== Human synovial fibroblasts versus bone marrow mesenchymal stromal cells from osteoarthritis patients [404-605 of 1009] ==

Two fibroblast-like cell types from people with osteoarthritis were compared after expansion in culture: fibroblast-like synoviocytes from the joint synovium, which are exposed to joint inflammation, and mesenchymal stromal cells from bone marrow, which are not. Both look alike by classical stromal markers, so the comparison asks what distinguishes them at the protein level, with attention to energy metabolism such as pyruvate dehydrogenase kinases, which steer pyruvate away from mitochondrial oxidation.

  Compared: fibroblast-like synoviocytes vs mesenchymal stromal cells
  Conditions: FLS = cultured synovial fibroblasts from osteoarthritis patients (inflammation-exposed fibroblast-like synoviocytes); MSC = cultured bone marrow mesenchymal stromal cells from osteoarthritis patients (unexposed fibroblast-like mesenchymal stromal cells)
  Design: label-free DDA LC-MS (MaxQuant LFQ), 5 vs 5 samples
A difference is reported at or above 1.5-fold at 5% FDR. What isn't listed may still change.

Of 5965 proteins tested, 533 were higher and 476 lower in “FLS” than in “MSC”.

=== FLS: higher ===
AK1 (Adenylate kinase isoenzyme 1): 2.9-fold, q=0.002; PLXNB1 (Plexin-B1): 2.8-fold, q=0.03; LXN (Latexin): 2.8-fold, q=0.004; FCGRT (IgG receptor FcRn large subunit p51): 2.8-fold, q=0.01; SLC16A2 (Monocarboxylate transporter 8): 2.8-fold, q=0.009; AIFM2 (Ferroptosis suppressor protein 1): 2.8-fold, q=0.004; NPC2 (NPC intracellular cholesterol transporter 2): 2.8-fold, q=0.0005; HSPA1B/HSPA1A (Heat shock 70 kDa protein 1B): 2.8-fold, q=8e-05; NFKB2 (Nuclear factor NF-kappa-B p100 subunit): 2.8-fold, q=0.008; LACTB (Serine beta-lactamase-like protein LACTB, mitochondrial): 2.8-fold, q=0.002.
SMPDL3A (Cyclic GMP-AMP phosphodiesterase SMPDL3A): 2.8-fold, q=0.03; NT5E (5'-nucleotidase): 2.8-fold, q=0.002; HSPA1L (Heat shock 70 kDa protein 1-like): 2.8-fold, q=0.02; GLUL (Glutamine synthetase): 2.8-fold, q=0.03; HEXB (Beta-hexosaminidase subunit beta): 2.8-fold, q=0.01; B2M (Beta-2-microglobulin): 2.7-fold, q=0.03; STAT5A (Signal transducer and activator of transcription 5A): 2.7-fold, q=0.04; SQOR (Sulfide:quinone oxidoreductase, mitochondrial): 2.7-fold, q=0.004; EGFR (Epidermal growth factor receptor): 2.7-fold, q=0.03; MYO1D (Unconventional myosin-Id): 2.7-fold, q=0.009.
SBF2 (Myotubularin-related protein 13): 2.7-fold, q=0.02; RNASET2 (Ribonuclease T2): 2.7-fold, q=0.03; ITPR3 (Inositol 1,4,5-trisphosphate-gated calcium channel ITPR3): 2.7-fold, q=0.003; FGD4 (FYVE, RhoGEF and PH domain-containing protein 4): 2.7-fold, q=0.03; GLRX (Glutaredoxin-1): 2.7-fold, q=0.002; PSMB8 (Proteasome subunit beta type-8): 2.7-fold, q=0.003; MAOA (Amine oxidase [flavin-containing] A): 2.7-fold, q=0.009; HMOX1 (Heme oxygenase 1): 2.6-fold, q=0.005; BBS5 (BBSome complex member BBS5): 2.6-fold, q=0.04; SCPEP1 (Retinoid-inducible serine carboxypeptidase): 2.6-fold, q=0.002.
MAN2B1 (Lysosomal alpha-mannosidase): 2.6-fold, q=0.0003; CKB (Creatine kinase B-type): 2.6-fold, q=0.0006; RBSN (Rabenosyn-5): 2.6-fold, q=0.02; TBC1D2B (TBC1 domain family member 2B): 2.6-fold, q=0.02; MGST1 (Microsomal glutathione S-transferase 1): 2.6-fold, q=0.005; SNX33 (Sorting nexin-33): 2.5-fold, q=0.005; MT-ND2 (NADH-ubiquinone oxidoreductase chain 2): 2.5-fold, q=0.03; PSMB9 (Proteasome subunit beta type-9): 2.5-fold, q=0.02; NAPRT (Nicotinate phosphoribosyltransferase): 2.5-fold, q=0.04; PCDHGC3 (Protocadherin gamma-C3): 2.5-fold, q=0.003.
RECK (Reversion-inducing cysteine-rich protein with Kazal motifs): 2.5-fold, q=0.005; NISCH (Nischarin): 2.5-fold, q=0.02; RAP2B (Ras-related protein Rap-2b): 2.5-fold, q=0.003; GAA (Lysosomal alpha-glucosidase): 2.5-fold, q=0.002; BTN3A3 (Butyrophilin subfamily 3 member A3): 2.4-fold, q=0.04; RIDA (2-iminobutanoate/2-iminopropanoate deaminase): 2.4-fold, q=0.008; C1GALT1 (Glycoprotein-N-acetylgalactosamine 3-beta-galactosyltransferase 1): 2.4-fold, q=0.03; PTPRG (Receptor-type tyrosine-protein phosphatase gamma): 2.4-fold, q=0.01; GALT (Galactose-1-phosphate uridylyltransferase): 2.4-fold, q=0.02; ISLR (Immunoglobulin superfamily containing leucine-rich repeat protein): 2.4-fold, q=0.04.
STAT5B (Signal transducer and activator of transcription 5B): 2.4-fold, q=0.02; SERPINB1 (Leukocyte elastase inhibitor): 2.4-fold, q=0.001; HSPA12A (Heat shock 70 kDa protein 12A): 2.4-fold, q=0.005; FUCA2 (Plasma alpha-L-fucosidase): 2.4-fold, q=0.0008; PCYOX1 (Prenylcysteine oxidase 1): 2.4-fold, q=0.002; EPB41L2 (Band 4.1-like protein 2): 2.4-fold, q=0.0007; OSCP1 (Protein OSCP1): 2.4-fold, q=0.04; FDX1 (Adrenodoxin, mitochondrial): 2.4-fold, q=0.02; IQSEC2 (IQ motif and SEC7 domain-containing protein 2): 2.4-fold, q=0.02; NEU1 (Sialidase-1): 2.4-fold, q=0.02.
PLD3 (5'-3' exonuclease PLD3): 2.4-fold, q=0.0009; SYPL1 (Synaptophysin-like protein 1): 2.4-fold, q=0.002; STAT6 (Signal transducer and activator of transcription 6): 2.3-fold, q=0.004; FAH (Fumarylacetoacetase): 2.3-fold, q=0.008; ERAL1 (GTPase Era, mitochondrial): 2.3-fold, q=0.05; ALDH6A1 (Methylmalonate-semialdehyde/malonate-semialdehyde dehydrogenase [acylating], mitochondrial): 2.3-fold, q=0.02; UBE2L6 (Ubiquitin/ISG15-conjugating enzyme E2 L6): 2.3-fold, q=0.02; FAM210B (Protein FAM210B, mitochondrial): 2.3-fold, q=0.04; RASA2 (Ras GTPase-activating protein 2): 2.3-fold, q=0.04; DDAH1 (N(G),N(G)-dimethylarginine dimethylaminohydrolase 1): 2.3-fold, q=0.0002.
SNTB2 (Beta-2-syntrophin): 2.3-fold, q=0.001; CCDC6 (Coiled-coil domain-containing protein 6): 2.3-fold, q=0.008; CPQ (Carboxypeptidase Q): 2.3-fold, q=0.005; CD44 (CD44 antigen): 2.3-fold, q=0.002; NFIX (Nuclear factor 1 X-type): 2.2-fold, q=0.04; TYMP (Thymidine phosphorylase): 2.2-fold, q=0.03; UNC119B (Protein unc-119 homolog B): 2.2-fold, q=0.006; ANTXR2 (Anthrax toxin receptor 2): 2.2-fold, q=0.003; PDIA5 (Protein disulfide-isomerase A5): 2.2-fold, q=0.003; HNMT (Histamine N-methyltransferase): 2.2-fold, q=0.01.
FAT4 (Protocadherin Fat 4): 2.2-fold, q=0.04; NEK1 (Serine/threonine-protein kinase Nek1): 2.2-fold, q=0.02; PNMA2 (Paraneoplastic antigen Ma2): 2.2-fold, q=0.009; PHC2 (Polyhomeotic-like protein 2): 2.2-fold, q=0.02; LTBP3 (Latent-transforming growth factor beta-binding protein 3): 2.2-fold, q=0.007; FHL1 (Four and a half LIM domains protein 1): 2.2-fold, q=0.004; PPHLN1 (Periphilin-1): 2.2-fold, q=0.01; OSMR (Oncostatin-M-specific receptor subunit beta): 2.2-fold, q=0.02; IRF2BPL (Probable E3 ubiquitin-protein ligase IRF2BPL): 2.2-fold, q=0.04; PDCD4 (Programmed cell death protein 4): 2.2-fold, q=0.04.
BCKDK (Branched-chain alpha-ketoacid dehydrogenase kinase): 2.2-fold, q=0.05; MAN2B2 (Epididymis-specific alpha-mannosidase): 2.2-fold, q=0.002; ARHGAP12 (Rho GTPase-activating protein 12): 2.2-fold, q=0.03; CTSB (Cathepsin B): 2.2-fold, q=0.0002; USP24 (Ubiquitin carboxyl-terminal hydrolase 24): 2.2-fold, q=0.01; NPR2 (Atrial natriuretic peptide receptor 2): 2.2-fold, q=0.04; DBI (Acyl-CoA-binding protein): 2.2-fold, q=0.001; KANK2 (KN motif and ankyrin repeat domain-containing protein 2): 2.1-fold, q=0.002; ARSB (Arylsulfatase B): 2.1-fold, q=0.004; MSRB2 (Methionine-R-sulfoxide reductase B2, mitochondrial): 2.1-fold, q=0.02.
NDRG1 (Protein NDRG1): 2.1-fold, q=0.006.

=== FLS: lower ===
PLOD3 (Multifunctional procollagen lysine hydroxylase and glycosyltransferase LH3): 2.7-fold, q=0.005; FLNA (Filamin-A): 2.6-fold, q=0.002; XXYLT1 (Xyloside xylosyltransferase 1): 2.6-fold, q=0.001; FKBP14 (Peptidyl-prolyl cis-trans isomerase FKBP14): 2.6-fold, q=0.04; MTMR6 (Phosphatidylinositol-3,5-bisphosphate 3-phosphatase MTMR6): 2.6-fold, q=0.04; STEAP3 (Metalloreductase STEAP3): 2.6-fold, q=0.009; RAPH1 (Ras-associated and pleckstrin homology domains-containing protein 1): 2.6-fold, q=0.01; GNL2 (Nucleolar GTP-binding protein 2): 2.6-fold, q=0.05; NEK7 (Serine/threonine-protein kinase Nek7): 2.6-fold, q=0.009; ITGBL1 (Integrin beta-like protein 1): 2.6-fold, q=0.02; SFT2D3 (Vesicle transport protein SFT2C): 2.6-fold, q=0.04; LTN1 (E3 ubiquitin-protein ligase listerin): 2.6-fold, q=0.01; POLR1D (DNA-directed RNA polymerases I and III subunit RPAC2): 2.5-fold, q=0.03; YIF1A (Protein YIF1A): 2.5-fold, q=0.01; EML4 (Echinoderm microtubule-associated protein-like 4): 2.5-fold, q=0.003; SLC1A5 (Neutral amino acid transporter B(0)): 2.5-fold, q=0.004; PPIC (Peptidyl-prolyl cis-trans isomerase C): 2.5-fold, q=0.005; PDLIM5 (PDZ and LIM domain protein 5): 2.5-fold, q=0.001; NEO1 (Neogenin): 2.5-fold, q=0.02; FTSJ1 (tRNA (cytidine(32)/guanosine(34)-2'-O)-methyltransferase): 2.5-fold, q=0.03.
MAGED1 (Melanoma-associated antigen D1): 2.5-fold, q=0.02; GPX7 (Glutathione peroxidase 7): 2.4-fold, q=0.02; NDST1 (Bifunctional heparan sulfate N-deacetylase/N-sulfotransferase 1): 2.4-fold, q=0.04; YIF1B (Protein YIF1B): 2.4-fold, q=0.0008; ARPC1A (Actin-related protein 2/3 complex subunit 1A): 2.4-fold, q=0.003; MYL6 (Myosin light polypeptide 6): 2.4-fold, q=0.0002; COL16A1 (Collagen alpha-1(XVI) chain): 2.4-fold, q=0.02; CRIP2 (Cysteine-rich protein 2): 2.4-fold, q=0.03; MTHFD1L (Monofunctional C1-tetrahydrofolate synthase, mitochondrial): 2.4-fold, q=0.003; PALLD (Palladin): 2.4-fold, q=0.01; P3H1 (Prolyl 3-hydroxylase 1): 2.4-fold, q=0.0004; LONP1 (Lon protease homolog, mitochondrial): 2.4-fold, q=0.0002; SIPA1L1 (Signal-induced proliferation-associated 1-like protein 1): 2.4-fold, q=0.04; FBH1 (F-box DNA helicase 1): 2.4-fold, q=0.05; DDX21 (Nucleolar RNA helicase 2): 2.4-fold, q=0.0006; SFN (14-3-3 protein sigma): 2.4-fold, q=0.04; MYL3 (Myosin light chain 3): 2.4-fold, q=0.003; NDUFAF4 (NADH dehydrogenase [ubiquinone] 1 alpha subcomplex assembly factor 4): 2.3-fold, q=0.04; MYL12A (Myosin regulatory light chain 12A): 2.3-fold, q=0.0008; CALHM5 (Calcium homeostasis modulator protein 5): 2.3-fold, q=0.01.
TEX264 (Testis-expressed protein 264): 2.3-fold, q=0.008; CHPF (Chondroitin sulfate synthase 2): 2.3-fold, q=0.003; CHST3 (Carbohydrate sulfotransferase 3): 2.3-fold, q=0.04; ADRM1 (Proteasomal ubiquitin receptor ADRM1): 2.3-fold, q=0.01; GLS (Glutaminase kidney isoform, mitochondrial): 2.3-fold, q=0.002; TPM4 (Tropomyosin alpha-4 chain): 2.3-fold, q=0.003; TNS3 (Tensin-3): 2.3-fold, q=0.04; RPS29 (Small ribosomal subunit protein uS14): 2.3-fold, q=0.03; EMC10 (ER membrane protein complex subunit 10): 2.3-fold, q=0.02; TSC22D1 (TSC22 domain family protein 1): 2.3-fold, q=0.001; SPRYD7 (SPRY domain-containing protein 7): 2.3-fold, q=0.009; ACOX1 (Peroxisomal acyl-coenzyme A oxidase 1): 2.3-fold, q=0.01; COLGALT1 (Procollagen galactosyltransferase 1): 2.3-fold, q=0.0008; NOLC1 (Nucleolar and coiled-body phosphoprotein 1): 2.3-fold, q=0.01; HYPK (Huntingtin-interacting protein K): 2.3-fold, q=0.02; LRRFIP1 (Leucine-rich repeat flightless-interacting protein 1): 2.3-fold, q=0.008; FHL2 (Four and a half LIM domains protein 2): 2.2-fold, q=0.01; FERMT2 (Fermitin family homolog 2): 2.2-fold, q=0.007; PC (Pyruvate carboxylase, mitochondrial): 2.2-fold, q=0.003; PES1 (Pescadillo homolog): 2.2-fold, q=0.05.
FRYL (Protein furry homolog-like): 2.2-fold, q=0.04; HYOU1 (Hypoxia up-regulated protein 1): 2.2-fold, q=0.01; AATF (Protein AATF): 2.2-fold, q=0.003; THBS2 (Thrombospondin-2): 2.2-fold, q=0.005; VMA22 (Vacuolar ATPase assembly protein VMA22): 2.2-fold, q=0.04; SLC4A7 (Sodium bicarbonate cotransporter 3): 2.2-fold, q=0.009; INTS7 (Integrator complex subunit 7): 2.2-fold, q=0.04; GNPAT (Dihydroxyacetone phosphate acyltransferase): 2.2-fold, q=0.01; DBN1 (Drebrin): 2.2-fold, q=0.02; BCAT1 (Branched-chain-amino-acid aminotransferase, cytosolic): 2.2-fold, q=0.01; PHGDH (D-3-phosphoglycerate dehydrogenase): 2.2-fold, q=0.003; STC2 (Stanniocalcin-2): 2.1-fold, q=0.02; ASS1 (Argininosuccinate synthase): 2.1-fold, q=0.02; YIPF5 (Protein YIPF5): 2.1-fold, q=0.005; ATP1B1 (Sodium/potassium-transporting ATPase subunit beta-1): 2.1-fold, q=0.04; AFDN (Afadin): 2.1-fold, q=0.03; PTMS (Parathymosin): 2.1-fold, q=0.02; STK10 (Serine/threonine-protein kinase 10): 2.1-fold, q=0.02; SPATS2L (SPATS2-like protein): 2.1-fold, q=0.002; SRA1 (Steroid receptor RNA activator 1): 2.1-fold, q=0.007.
LASP1 (LIM and SH3 domain protein 1): 2.1-fold, q=0.002; APBB2 (Amyloid beta precursor protein binding family B member 2): 2.1-fold, q=0.02; ZCCHC8 (Zinc finger CCHC domain-containing protein 8): 2.1-fold, q=0.03; STK38L (Serine/threonine-protein kinase 38-like): 2.1-fold, q=0.03; TTC3 (E3 ubiquitin-protein ligase TTC3): 2.1-fold, q=0.04; THG1L (Probable tRNA(His) guanylyltransferase): 2.1-fold, q=0.01; RFT1 (Man(5)GlcNAc(2)-PP-dolichol translocation protein RFT1): 2.1-fold, q=0.01; SPTLC2 (Serine palmitoyltransferase 2): 2.1-fold, q=0.02; SRCAP (Helicase SRCAP): 2.1-fold, q=0.01; APOL2 (Apolipoprotein L2): 2.1-fold, q=0.004; TARS1 (Threonine--tRNA ligase 1, cytoplasmic): 2.1-fold, q=0.001; NRBF2 (Nuclear receptor-binding factor 2): 2.1-fold, q=0.04; PDLIM4 (PDZ and LIM domain protein 4): 2.1-fold, q=0.03; GOT1 (Aspartate aminotransferase, cytoplasmic): 2-fold, q=0.0004; FKBP10 (Peptidyl-prolyl cis-trans isomerase FKBP10): 2-fold, q=0.002; ATP6V0A2 (V-type proton ATPase 116 kDa subunit a 2): 2-fold, q=0.04; SELENOF (Selenoprotein F): 2-fold, q=0.03; KIF1B (Kinesin-like protein KIF1B): 2-fold, q=0.04; AFF4 (AF4/FMR2 family member 4): 2-fold, q=0.05; TSR1 (Pre-rRNA-processing protein TSR1 homolog): 2-fold, q=0.04.
MAP1LC3B/MAP1LC3B2 (Microtubule-associated protein 1 light chain 3 beta): 2-fold, q=0.005.